Title: acsA2 – Acetyl-coenzyme A synthetase 2 in Pseudomonas putida

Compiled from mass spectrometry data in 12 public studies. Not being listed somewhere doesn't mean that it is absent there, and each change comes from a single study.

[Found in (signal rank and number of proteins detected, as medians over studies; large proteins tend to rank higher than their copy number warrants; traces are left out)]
- cultured cells — rank 870 of 2000 (12 studies, middle half 590 to 1100)

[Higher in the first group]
- engineered Pseudomonas putida KT2440 strain 2162 cells | fleQ deletion vs parent strain | 2.1x (n=4)
- engineered Pseudomonas putida KT2440 strain 2162 cells | gacA deletion vs parent strain | 1.6x (n=4)
- Pseudomonas putida KT2440 wild-type cells carrying plasmid pTE518 | 1 g/L isoprenol vs glucose | 2.1x (n=2)
- Pseudomonas putida KT2440 engineered strain 2595 | 24 h vs 8 h in deepwell plates | 2.1x (n=3)
- Pseudomonas putida KT2440 engineered strain 2595 | 48 h vs 8 h in deepwell plates | 1.8x (n=3)
- Pseudomonas putida KT2440 engineered strain 2595 | 24 h vs 8 h in tubes | 2.5x (n=3)
- Pseudomonas putida KT2440 engineered strain 2595 | 48 h vs 8 h in tubes | 3.4x (n=3)

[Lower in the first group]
- engineered Pseudomonas putida KT2440 strain grown in M9 minimal medium | L-malate added to D-alanine vs D-alanine alone | 2.5x (n=3)
- engineered Pseudomonas putida KT2440 strain grown in M9 minimal medium | p-coumarate added to D-alanine and L-malate vs D-alanine and L-malate alone | 1.8x (n=3)
- Pseudomonas putida KT2440 carrying an empty vector | 1 g/L isoprenol vs no isoprenol | 3.3x (n=4)